**Streptomyces coelicolor SCO3844 Secreted protein**

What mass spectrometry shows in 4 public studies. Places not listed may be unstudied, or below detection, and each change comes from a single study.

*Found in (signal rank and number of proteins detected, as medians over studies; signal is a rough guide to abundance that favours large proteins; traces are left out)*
• cultured cells | #650 of 1900 (4 studies, 480 to 790)

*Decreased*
• Streptomyces coelicolor colonies grown on SFM agar | strain 2H1I vs wild type | 2x (n=3)
• Streptomyces coelicolor colonies grown on SFM agar | strain 8H1B vs wild type | 1.8x (n=3)
• Streptomyces coelicolor colonies grown on SFM agar | strain 9H1A vs wild type | 2.2x (n=3)